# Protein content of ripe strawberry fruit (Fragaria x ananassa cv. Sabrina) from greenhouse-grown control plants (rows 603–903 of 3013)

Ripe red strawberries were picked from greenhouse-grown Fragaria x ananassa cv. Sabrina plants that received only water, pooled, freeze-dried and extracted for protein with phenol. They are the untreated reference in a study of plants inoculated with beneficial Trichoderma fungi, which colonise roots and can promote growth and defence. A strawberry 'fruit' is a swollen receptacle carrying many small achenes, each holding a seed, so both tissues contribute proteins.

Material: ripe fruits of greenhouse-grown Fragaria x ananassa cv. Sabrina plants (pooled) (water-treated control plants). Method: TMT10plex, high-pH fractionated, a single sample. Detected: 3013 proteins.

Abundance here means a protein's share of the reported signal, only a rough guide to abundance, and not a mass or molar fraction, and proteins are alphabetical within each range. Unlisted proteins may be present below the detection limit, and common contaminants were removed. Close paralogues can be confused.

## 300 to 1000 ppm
1000950775 (26S proteasome non-ATPase regulatory subunit 7 homolog A) from Ricinus communis; 1111110860 (cytochrome b5-like) from Nicotiana attenuata; 1111123462 (adenosine kinase 2-like) from Nicotiana attenuata; 1117499992 (UTP--glucose-1-phosphate uridylyltransferase-like) from Lupinus angustifolius; 1130830026 (MCD domain-containing protein) from Cephalotus follicularis; 1137196414 (hypothetical protein COLO4_29684) from Corchorus olitorius; 1137211166 (AMP-dependent synthetase/ligase) from Corchorus capsularis; 1139767242 (hypothetical protein PRUPE_6G172300) from Prunus persica; 1139769143 (hypothetical protein PRUPE_6G290000) from Prunus persica; 1139771463 (hypothetical protein PRUPE_5G029900) from Prunus persica; 1139781368 (hypothetical protein PRUPE_3G029800) from Prunus persica; 1139781393 (hypothetical protein PRUPE_3G031000) from Prunus persica; 1142635053 (60S ribosomal protein L10a-1) from Zea mays; 1149707034 (elongation factor 1-gamma 2) from Aegilops tauschii; 1191670323 (putative phosphomannomutase) from Helianthus annuus; 1191682887 (Protein of unknown function (DUF2012)) from Helianthus annuus; 1201297525 (Oxidoreductase FAD/NAD(P)-binding) from Macleaya cordata; 1204892440 (tryptophan--tRNA ligase, cytoplasmic) from Herrania umbratica.
1204907221 (nucleoside diphosphate kinase B-like isoform X1) from Herrania umbratica; 1208527386 (hypothetical protein CDL15_Pgr007294) from Punica granatum; 1208540486 (hypothetical protein CDL15_Pgr014868) from Punica granatum; 1216229095 (probable ADP-ribosylation factor GTPase-activating protein AGD8 isoform X1) from Manihot esculenta; 1216272268 (importin subunit alpha-2-like) from Manihot esculenta; 1220033559 (ferritin-3, chloroplastic-like) from Prunus avium; 1220047350 (NADH dehydrogenase [ubiquinone] flavoprotein 1, mitochondrial) from Prunus avium; 1220052889 (SNF1-related protein kinase catalytic subunit alpha KIN10 isoform X1) from Prunus avium; 1220056556 (dihydrolipoyllysine-residue acetyltransferase component 4 of pyruvate dehydrogenase complex, chloroplastic) from Prunus avium; 1220059893 (V-type proton ATPase subunit H) from Prunus avium; 1220063156 (monothiol glutaredoxin-S15, mitochondrial-like isoform X1) from Prunus avium; 1220063345 (aromatic aminotransferase ISS1) from Prunus avium; 1220085544 (stearoyl-[acyl-carrier-protein] 9-desaturase, chloroplastic-like) from Prunus avium; 1226833274 (phosphoglycerate kinase, chloroplastic) from Spinacia oleracea; 1227907796 (protein disulfide-isomerase like 2-2-like) from Carica papaya; 1227930349 (trithorax group protein osa) from Carica papaya; 1229758407 (aspartate aminotransferase, chloroplastic) from Momordica charantia; 1229768633 (glutamate decarboxylase-like) from Momordica charantia.
1269894079 (fumarate hydratase 1, mitochondrial-like) from Durio zibethinus; 1276231443 (putative oxidoreductase) from Handroanthus impetiginosus; 1279069419 (peptidyl-prolyl cis-trans isomerase 1) from Olea europaea; 1279780105 (bifunctional aspartate aminotransferase and glutamate/aspartate-prephenate aminotransferase isoform X1) from Cucurbita moschata; 1279836899 (stromal 70 kDa heat shock-related protein, chloroplastic) from Cucurbita moschata; 1305228834 (hypothetical protein CRG98_035541) from Punica granatum; 1305243622 (hypothetical protein CRG98_022255) from Punica granatum; 1315949053 (hypothetical protein CUMW_188830) from Citrus unshiu; 1315950419 (hypothetical protein CUMW_178350) from Citrus unshiu; 1322377266 (hypothetical protein LSAT_4X116120) from Lactuca sativa; 1322383686 (hypothetical protein LSAT_3X132321) from Lactuca sativa; 1322385863 (hypothetical protein LSAT_2X87981) from Lactuca sativa; 1333113475 (enoyl-[acyl-carrier-protein] reductase) from Cucurbita pepo; 1334286652 (hypothetical protein POPTR_015G144200) from Populus trichocarpa; 1334317769 (hypothetical protein POPTR_006G209700) from Populus trichocarpa; 1334332562 (hypothetical protein POPTR_002G034100) from Populus trichocarpa; 1338470968 (N-terminal acetyltransferase A, auxiliary subunit) from Trema orientale; 1338473634 (Aldo/keto reductase/potassium channel subunit beta, partial) from Trema orientale.
1338479678 (Interactor of constitutive active ROPs) from Trema orientale; 1340517541 (5-methyltetrahydropteroyltriglutamate--homocysteine methyltransferase-like) from Lactuca sativa; 1344010846 (COP9 signalosome complex subunit 5a-like) from Quercus suber; 1344108041 (hypothetical protein GOBAR_DD21243) from Gossypium barbadense; 1347687967 (hypothetical protein GOBAR_AA30996) from Gossypium barbadense; 1347710565 (hypothetical protein GOBAR_AA12624) from Gossypium barbadense; 1352874994 (putative clathrin assembly protein) from Prunus yedoensis; 1353885775 (11S globulin seed storage protein 2-like) from Prunus yedoensis; 1353887013 (4-hydroxy-3-methylbut-2-en-1-yl diphosphate synthase (ferredoxin) chloroplastic) from Prunus yedoensis; 1353894712 (NADH dehydrogenase) from Prunus yedoensis; 1353899152 (hypothetical protein Pyn_05834) from Prunus yedoensis; 1358142677 (putative nucleotide-binding alpha-beta plait domain-containing protein) from Rosa chinensis; 1358144144 (putative sugar-terminal-phosphatase) from Rosa chinensis; 1358147132 (putative histidinol dehydrogenase) from Rosa chinensis; 1358147192 (putative chaperone DnaJ) from Rosa chinensis; 1358147270 (putative 14-3-3 protein) from Rosa chinensis; 1358147580 (putative L-galactose 1-dehydrogenase) from Rosa chinensis; 1358148387 (putative S-methyl-5-thioribose kinase) from Rosa chinensis.
1358149211 (putative adenylate cyclase-associated CAP, C-CAP/cofactor C-like domain-containing protein) from Rosa chinensis; 1358150042 (putative D-xylose 1-dehydrogenase (NADP(+))) from Rosa chinensis; 1358150945 (putative peptidylprolyl isomerase) from Rosa chinensis; 1358152787 (putative cinnamyl-alcohol dehydrogenase) from Rosa chinensis; 1358152825 (putative laccase) from Rosa chinensis; 1358153013 (putative target of Myb protein) from Rosa chinensis; 1358154006 (putative nucleotide-binding alpha-beta plait domain-containing protein) from Rosa chinensis; 1358155008 (putative (S)-2-hydroxy-acid oxidase) from Rosa chinensis; 1358156585 (putative protein deglycase DJ-1, class I glutamine amidotransferase) from Rosa chinensis; 1358157033 (putative universal stress protein A) from Rosa chinensis; 1358157759 (putative vesicle-fusing ATPase) from Rosa chinensis; 1358158190 (putative chaperone DnaJ) from Rosa chinensis; 1358159741 (putative transcription factor interactor and regulator CCHC(Zn) family) from Rosa chinensis; 1358160017 (putative peptidylprolyl isomerase) from Rosa chinensis; 1358160192 (putative sorting nexin-5/6/32) from Rosa chinensis; 1358160896 (hypothetical protein RchiOBHm_Chr5g0079321) from Rosa chinensis; 1358161335 (putative pyruvate kinase) from Rosa chinensis; 1358161375 (putative cytochrome P450) from Rosa chinensis.
1358163762 (putative coatomer beta subunit (COPB1), coatomer beta subunit, appendage platform protein) from Rosa chinensis; 1358164581 (putative Acyl carrier protein (ACP)) from Rosa chinensis; 1358165298 (putative ubiquitinyl hydrolase 1) from Rosa chinensis; 1358166377 (hypothetical protein RchiOBHm_Chr4g0440591) from Rosa chinensis; 1358166693 (putative oxidoreductase) from Rosa chinensis; 1358167052 (hypothetical protein RchiOBHm_Chr3g0447821) from Rosa chinensis; 1358167392 (putative ribose-5-phosphate isomerase) from Rosa chinensis; 1358168382 (putative ubiquitin/SUMO-activating enzyme E1, ubiquitin-activating enzyme E1) from Rosa chinensis; 1358170181 (putative galactinol--sucrose galactosyltransferase, Alpha-galactosidase) from Rosa chinensis; 1358170386 (putative proteasome component (PCI) domain, tetratricopeptide-like helical domain-containing protein) from Rosa chinensis; 1358170551 (hypothetical protein RchiOBHm_Chr3g0485681) from Rosa chinensis; 1358171563 (putative EF-hand domain pair, letm1 ribosome-binding domain-containing protein) from Rosa chinensis; 1358171819 (putative sucrose-phosphate synthase) from Rosa chinensis; 1358172180 (putative lactoylglutathione lyase) from Rosa chinensis; 1358172403 (putative protein kinase CK1-CK1 family) from Rosa chinensis; 1358172442 (putative myosin ATPase) from Rosa chinensis; 1358172464 (putative ribosomal protein S3) from Rosa chinensis; 1358172539 (putative cathepsin H) from Rosa chinensis.
1358172558 (Aldehyde dehydrogenase family 7 member A1) from Rosa chinensis; 1358172756 (putative phosphoserine transaminase) from Rosa chinensis; 1358173730 (putative small GTPase superfamily, ARF/SAR type, P-loop containing nucleoside triphosphate hydrolase) from Rosa chinensis; 1358173896 (Eukaryotic translation initiation factor 2 subunit beta) from Rosa chinensis; 1358174140 (putative 3-deoxy-7-phosphoheptulonate synthase) from Rosa chinensis; 1358174291 (putative DNA oxidative demethylase) from Rosa chinensis; 1358174516 (putative ribosomal protein L13e) from Rosa chinensis; 1358175769 (putative ATPase, AAA-type, core, peptidase, FtsH) from Rosa chinensis; 1358176611 (putative malate dehydrogenase (oxaloacetate-decarboxylating) (NADP(+))) from Rosa chinensis; 1358177668 (putative PH domain, peptide deformylase) from Rosa chinensis; 1358179409 (putative formate dehydrogenase) from Rosa chinensis; 1358180059 (putative chaperone DnaJ) from Rosa chinensis; 1358184759 (putative peptidylprolyl isomerase) from Rosa chinensis; 1358185078 (putative NSF attachment protein) from Rosa chinensis; 1358185935 (putative HSP20-like chaperone) from Rosa chinensis; 1365934282 (importin subunit beta-1) from Rosa chinensis; 1365934434 (probable 6-phosphogluconolactonase 4, chloroplastic) from Rosa chinensis; 1365934796 (cullin-associated NEDD8-dissociated protein 1) from Rosa chinensis.
1365935089 (WEB family protein At5g16730, chloroplastic-like) from Rosa chinensis; 1365937056 (linoleate 13S-lipoxygenase 2-1, chloroplastic-like) from Rosa chinensis; 1365939709 (probable glutathione S-transferase) from Rosa chinensis; 1365940473 (heavy metal-associated isoprenylated plant protein 39) from Rosa chinensis; 1365943875 (inositol-tetrakisphosphate 1-kinase 1-like) from Rosa chinensis; 1365949070 (elicitor-responsive protein 3-like) from Rosa chinensis; 1365949308 (desiccation protectant protein Lea14 homolog) from Rosa chinensis; 1365951063 (dihydrolipoyllysine-residue acetyltransferase component 1 of pyruvate dehydrogenase complex, mitochondrial isoform X1) from Rosa chinensis; 1365951753 (uncharacterized protein LOC112182379 isoform X1) from Rosa chinensis; 1365952289 (cytochrome b5-like) from Rosa chinensis; 1365952753 from Rosa chinensis; 1365959088 (coatomer subunit beta'-2 isoform X1) from Rosa chinensis; 1365965217 (arginine--tRNA ligase, cytoplasmic-like isoform X1) from Rosa chinensis; 1365972342 (aldehyde dehydrogenase family 2 member C4-like) from Rosa chinensis; 1365973667 (methylthioribose-1-phosphate isomerase) from Rosa chinensis; 1365973749 (uncharacterized protein LOC112190717) from Rosa chinensis; 1365974021 (mitochondrial-processing peptidase subunit alpha-like) from Rosa chinensis; 1365974593 (60S ribosomal protein L28-1-like) from Rosa chinensis.
1365976825 (hsp70 nucleotide exchange factor fes1) from Rosa chinensis; 1365979919 (ER membrane protein complex subunit 2) from Rosa chinensis; 1365980486 (UMP-CMP kinase 3-like) from Rosa chinensis; 1365982133 (NADPH-dependent aldo-keto reductase, chloroplastic-like isoform X1) from Rosa chinensis; 1365985155 (peroxiredoxin-2E-2, chloroplastic) from Rosa chinensis; 1365985199 (glutathione S-transferase F11-like) from Rosa chinensis; 1365986311 (40S ribosomal protein S7) from Rosa chinensis; 1365989746 (clathrin interactor EPSIN 2-like) from Rosa chinensis; 1365990702 (eukaryotic translation initiation factor 3 subunit I-like) from Rosa chinensis; 1365990910 (alanine--tRNA ligase) from Rosa chinensis; 1365992344 (stem-specific protein TSJT1) from Rosa chinensis; 1365993132 (hypersensitive-induced response protein 2) from Rosa chinensis; 1365993223 (calcium-transporting ATPase 10, plasma membrane-type-like isoform X2) from Rosa chinensis; 1365993250 (peroxisomal fatty acid beta-oxidation multifunctional protein MFP2 isoform X1) from Rosa chinensis; 1365995419 (UDP-glycosyltransferase 74B1-like) from Rosa chinensis; 1365998139 (cysteine synthase-like) from Rosa chinensis; 1365998728 (mitochondrial import receptor subunit TOM40-1-like) from Rosa chinensis; 1366003017 (ubiquitin carboxyl-terminal hydrolase 12-like isoform X1) from Rosa chinensis.
1366006005 (GBF-interacting protein 1-like) from Rosa chinensis; 1366009207 (probable protein phosphatase 2C 39) from Rosa chinensis; 1366009863 (60S ribosomal protein L8-3-like) from Rosa chinensis; 1366010921 (DNA-binding protein DDB_G0278111) from Rosa chinensis; 1366011043 (probable NAD(P)H dehydrogenase (quinone) FQR1-like 1) from Rosa chinensis; 1366011758 (small ubiquitin-related modifier 1) from Rosa chinensis; 1366011877 (glycine cleavage system H protein 2, mitochondrial) from Rosa chinensis; 1366012946 (DEAD-box ATP-dependent RNA helicase 37-like) from Rosa chinensis; 1366014979 (uncharacterized protein LOC112167454) from Rosa chinensis; 1366025755 (allene oxide synthase 1, chloroplastic) from Rosa chinensis; 1366026657 (uncharacterized protein LOC112172619) from Rosa chinensis; 1366029740 (eukaryotic peptide chain release factor subunit 1-3-like) from Rosa chinensis; 1366031902 (40S ribosomal protein S3-2-like) from Rosa chinensis; 1366035124 (methanol O-anthraniloyltransferase-like) from Rosa chinensis; 1366038133 (probable eukaryotic translation initiation factor 5-1) from Rosa chinensis; 1366045874 (protein EMBRYO DEFECTIVE 514) from Rosa chinensis; 1371499655 (Alpha-mannosidase) from Actinidia chinensis; 1389748174 (adenosine kinase 2) from Cynara cardunculus.
1402400770 (cinnamate 4-hydroxylase, partial [[Ixeris] dentata var. albiflora]); 1408191624 (hypothetical protein DM860_010342) from Cuscuta australis; 1433426064 (hypothetical protein SETIT_6G143900v2) from Setaria italica; 1433438453 (hypothetical protein SETIT_9G231400v2) from Setaria italica; 1445384093 (FAM10 family protein, partial) from Mucuna pruriens; 1445385310 (putative aldo-keto reductase 1) from Mucuna pruriens; 1472008729 (putative malate dehydrogenase) from Medicago truncatula; 1484704519 (reactive Intermediate Deaminase A, chloroplastic-like) from Papaver somniferum; 1484743333 (mitochondrial dicarboxylate/tricarboxylate transporter DTC-like) from Papaver somniferum; 1484815034 (heat shock cognate 70 kDa protein-like, partial) from Papaver somniferum; 1492231220 (5-methyltetrahydropteroyltriglutamate--homocysteine methyltransferase 1-like) from Panicum miliaceum; 1516507962 (unnamed protein product) from Brassica rapa; 1531855897 (eukaryotic initiation factor 4A-15-like) from Coffea eugenioides; 225462013 (heat shock cognate protein 80) from Vitis vinifera; 255082119 (predicted protein) from Micromonas commoda; 525345151 (uncharacterized protein LOC101302504) from Fragaria x; 55824832 (F1-ATPase alpha subunit, partial (mitochondrion)) from Campsis radicans; 565451662 (peptidyl-prolyl cis-trans isomerase CYP18-4) from Capsella rubella.
567134420 (dihydrolipoyl dehydrogenase 1, mitochondrial) from Eutrema salsugineum; 695271602 (ferritin-4, chloroplastic-like) from Pyrus x; 729320414 (heat shock 70 kDa protein 6, chloroplastic-like) from Tarenaya hassleriana; 729375497 (translationally-controlled tumor protein homolog) from Tarenaya hassleriana; 731396254 (alcohol dehydrogenase class-3) from Vitis vinifera; 747056271 (polyadenylate-binding protein 8-like) from Sesamum indicum; 747089796 (CBS domain-containing protein CBSX1, chloroplastic) from Sesamum indicum; 992156569 (hypothetical protein SORBI_3010G221800) from Sorghum bicolor.

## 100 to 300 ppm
1000964526 (uncharacterized protein LOC8280503) from Ricinus communis; 1009105676 (putative transferase At4g12130, mitochondrial) from Ziziphus jujuba; 1009161177 (cytochrome b-c1 complex subunit 9) from Ziziphus jujuba; 1102695895 (hypothetical protein TanjilG_14538) from Lupinus angustifolius; 1117575674 (actin-97-like) from Lupinus angustifolius; 1139791720 (hypothetical protein PRUPE_2G284200) from Prunus persica; 1141978455 (uncharacterized protein A4U43_C08F9190) from Asparagus officinalis; 1147605449 (stromal 70 kDa heat shock-related protein, chloroplastic-like) from Ananas comosus; 1162566798 (DNA damage-inducible protein 1 isoform X1) from Prunus persica; 1175846930 (fructose-bisphosphate aldolase 1, cytoplasmic) from Phalaenopsis equestris; 1204896900 (citrate synthase, mitochondrial) from Herrania umbratica; 1216953186 (probable mitochondrial-processing peptidase subunit beta, mitochondrial) from Hevea brasiliensis; 1217044192 (alcohol dehydrogenase) from Hevea brasiliensis; 1220056533 (serine/threonine-protein phosphatase 2A 65 kDa regulatory subunit A beta isoform) from Prunus avium; 1220078900 (aldehyde dehydrogenase family 2 member B4, mitochondrial) from Prunus avium; 1220084843 (golgin candidate 5) from Prunus avium; 1228938004 (cysteine synthase) from Helianthus annuus; 1269983129 (5-methyltetrahydropteroyltriglutamate--homocysteine methyltransferase-like) from Durio zibethinus; 1270977075 (Pyrophosphate-energized vacuolar membrane proton pump) from Capsicum baccatum; 1273180814 (hypothetical protein AQUCO_00200497v1) from Aquilegia coerulea; 1279002778 (ATP synthase subunit beta, mitochondrial-like) from Olea europaea; 1279008912 (betaine aldehyde dehydrogenase, chloroplastic-like) from Olea europaea; 1279838998 (elongation factor 1-gamma-like isoform X1) from Cucurbita moschata; 1281010699 (glucose-1-phosphate adenylyltransferase small subunit 2, chloroplastic) from Cucurbita maxima; 1293589799 (Cytochrome b5 isoform A) from Apostasia shenzhenica; 1315941602 (hypothetical protein CUMW_243780) from Citrus unshiu; 1322373959 (hypothetical protein LSAT_7X50180) from Lactuca sativa; 1335248924 (soluble inorganic pyrophosphatase-like protein) from Trifolium pratense; 1335258978 (tubulin beta-1 chain-like protein) from Trifolium pratense; 1338408537 (60S Ribosomal protein) from Parasponia andersonii.
1343972543 (asparagine--tRNA ligase, cytoplasmic 1-like) from Quercus suber; 1350261484 (elongation factor 1-alpha) from Morus notabilis; 1352869289 (protein BASIC PENTACYSTEINE4 isoform X1) from Prunus yedoensis; 1353875789 (hypothetical protein Pyn_09737) from Prunus yedoensis; 1353880981 (casein kinase II subunit alpha) from Prunus yedoensis; 1353895401 (protein SIEVE ELEMENT OCCLUSION B) from Prunus yedoensis; 1358142726 (putative protein-synthesizing GTPase) from Rosa chinensis; 1358145394 (putative 11-S seed storage protein, plant) from Rosa chinensis; 1358146445 (putative glycine hydroxymethyltransferase) from Rosa chinensis; 1358152256 (putative ANTH domain-containing protein) from Rosa chinensis; 1358152531 (putative proteasome component (PCI) domain-containing protein) from Rosa chinensis; 1358154442 (putative peptide-N(4)-(N-acetyl-beta-glucosaminyl)asparagine amidase) from Rosa chinensis; 1358157307 (putative nucleotide-binding alpha-beta plait domain-containing protein) from Rosa chinensis; 1358158036 (putative aminoacyltransferase, E1 ubiquitin-activating enzyme) from Rosa chinensis; 1358158204 (putative strictosidine synthase transcription factor WD40-like family) from Rosa chinensis; 1358159806 (putative small heat shock protein HSP20) from Rosa chinensis; 1358161498 (putative 26S proteasome regulatory complex, non-ATPase subcomplex, Rpn2/Psmd1 subunit) from Rosa chinensis; 1358162723 (putative splicing factor 3A subunit 1) from Rosa chinensis; 1358163826 (putative von Willebrand factor, type A, Zinc finger, Sec23/Sec24-type, sec23/Sec24, trunk) from Rosa chinensis; 1358163997 (putative methionine--tRNA ligase) from Rosa chinensis; 1358166640 (putative cellulase) from Rosa chinensis; 1358167641 (putative transcription factor interactor and regulator CCHC(Zn) family) from Rosa chinensis; 1358168115 (putative ethanolamine-phosphate cytidylyltransferase) from Rosa chinensis; 1358169718 (putative ML domain, phosphatidylinositol/phosphatidylglycerol transfer protein) from Rosa chinensis; 1358171810 (putative peroxidase, Phosphoric monoester hydrolase) from Rosa chinensis; 1358175026 (putative regulator of chromosome condensation 1/beta-lactamase-inhibitor protein II) from Rosa chinensis; 1358178001 (putative transcription factor WD40-like family) from Rosa chinensis; 1358179480 (putative universal stress protein A) from Rosa chinensis; 1358181606 (putative exocyst complex component Exo70, cullin repeat-like-containing domain-containing protein) from Rosa chinensis; 1358181846 (putative chaperonin ATPase) from Rosa chinensis.
1358182935 (putative hyaluronan/mRNA-binding protein) from Rosa chinensis; 1358183492 (putative remorin) from Rosa chinensis; 1358183787 (hypothetical protein RchiOBHm_Chr1g0357311) from Rosa chinensis; 1365933067 (membrane steroid-binding protein 2) from Rosa chinensis; 1365934936 (protein EXPORTIN 1A) from Rosa chinensis; 1365959017 (uncharacterized protein LOC112185041) from Rosa chinensis; 1365961825 (glutathione S-transferase F9-like) from Rosa chinensis; 1365962722 (2-alkenal reductase (NADP(+)-dependent)-like) from Rosa chinensis; 1365968893 (malate dehydrogenase, glyoxysomal) from Rosa chinensis; 1365979402 (aquaporin PIP2-1-like) from Rosa chinensis; 1365979424 (glutamine synthetase nodule isozyme) from Rosa chinensis; 1365985147 (2-hydroxyacyl-CoA lyase) from Rosa chinensis; 1366004179 (uncharacterized protein LOC112203448 isoform X1) from Rosa chinensis; 1366006633 (sulfite reductase [ferredoxin], chloroplastic) from Rosa chinensis; 1366008250 (bystin) from Rosa chinensis; 1366009230 (UDP-glucuronic acid decarboxylase 6 isoform X1) from Rosa chinensis; 1366010118 (reactive Intermediate Deaminase A, chloroplastic isoform X2) from Rosa chinensis; 1366030420 (subtilisin-like protease SBT1.7) from Rosa chinensis; 1366045425 (major allergen Pru ar 1-like) from Rosa chinensis; 1366052527 (heat shock protein 83-like isoform X1) from Rosa chinensis; 1371501805 (Charged multivesicular body protein) from Actinidia chinensis; 1371508537 (Glucose-induced degradation protein, partial) from Actinidia chinensis; 1371537863 (1,2-dihydroxy-3-keto-5-methylthiopentene dioxygenase) from Actinidia chinensis; 1389630120 (puromycin-sensitive aminopeptidase isoform X1) from Citrus sinensis; 1408182149 (hypothetical protein DM860_012061) from Cuscuta australis; 14423842 (Major allergen Pru ar 1); 1445402963 (Chaperone protein dnaJ A6, chloroplastic, partial) from Mucuna pruriens; 1484664793 (pyruvate dehydrogenase E1 component subunit alpha-1, mitochondrial-like) from Papaver somniferum; 1484851616 (probable mediator of RNA polymerase II transcription subunit 37c) from Papaver somniferum; 351727491 (uncharacterized protein LOC100499740) from Glycine max.
567142616 (heat shock protein 90-5, chloroplastic) from Eutrema salsugineum; 567862452 (probable xyloglucan endotransglucosylase/hydrolase protein B isoform X1) from Citrus clementina; 567914087 (eukaryotic translation initiation factor 3 subunit D) from Citrus clementina; 729299573 (elongation factor Tu, chloroplastic-like, partial) from Tarenaya hassleriana; 802797226 (eukaryotic translation initiation factor 3 subunit G) from Jatropha curcas.